Oxylipins in venous plasma of fetal sheep

Venous plasma was collected from sheep fetuses carried by ewes at low altitude, and oxidised fatty acid mediators were quantified by targeted LC-MS/MS. These fetuses are the normoxic controls for a study of chronic gestational hypoxia.

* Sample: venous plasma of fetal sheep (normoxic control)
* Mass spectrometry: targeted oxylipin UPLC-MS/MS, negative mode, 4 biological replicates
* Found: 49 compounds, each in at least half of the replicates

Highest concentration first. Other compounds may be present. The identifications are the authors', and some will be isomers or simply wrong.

name	found in
17,18-DiHETE	4/4
20-HETE	4/4
13-HODE	4/4
9,10-Epoxystearic acid	4/4
11-HETE	4/4
9-HODE	4/4
15-HETE	4/4
19(20)-EpDPE	4/4
19,20-DiHDPA	4/4
9-KODE	4/4
15,16-DiHODE	4/4
9,10-DiHOME	4/4
12-HETE	4/4
14-HDoHE	4/4
PGE2	4/4
15(16)-EpODE	4/4
PGF2a	4/4
13-KODE	4/4
15-HEPE	4/4
14,15-DiHETE	4/4
17-HDoHE	4/4
5-HETE	4/4
11,12-DiHETrE	4/4
13-HOTrE	4/4
12(13)-Ep-9-KODE	4/4
12,13-DiHOME	4/4
4-HDoHE	4/4
8-HETE	4/4
5-HEPE	4/4
14,15-DiHETrE	4/4
8,9-DiHETrE	4/4
TXB2	4/4
15-keto-PGE2	4/4
9-HOTrE	4/4
12-HEPE	4/4
9(10)-EpOME	4/4
15-deoxy-PGJ2	4/4
9(10)-EpODE	4/4
9-HETE	3/4
9-HEPE	4/4
12(13)-EpOME	3/4
12,13-DiHODE	4/4
9,10-DiHODE	4/4
11(12)-EpETE	4/4
11(12)-EpETrE	4/4
14(15)-EpETrE	4/4
12(13)-EpODE	2/4
5-KETE	4/4
5,6-DiHETrE	3/4

Arachidonic acid products such as 20-HETE, 11-HETE, 15-HETE and PGE2 rank relatively high. 17,18-DiHETE is the most abundant species.